## Chlamydomonas reinhardtii Elongation factor Tu (CHLRE_06g259150v5)

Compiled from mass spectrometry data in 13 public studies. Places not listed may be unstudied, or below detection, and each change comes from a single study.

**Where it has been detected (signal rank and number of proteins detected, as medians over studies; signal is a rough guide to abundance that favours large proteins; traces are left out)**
cultured cells [no. 650 of 2600 (12 studies, middle half 430 to 840)]

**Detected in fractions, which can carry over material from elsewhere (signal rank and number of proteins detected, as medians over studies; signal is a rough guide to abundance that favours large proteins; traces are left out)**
cultured cells, mitochondria [no. 67 of 600 (1 study)]
cultured cells, thylakoid membranes [no. 290 of 1300 (1 study)]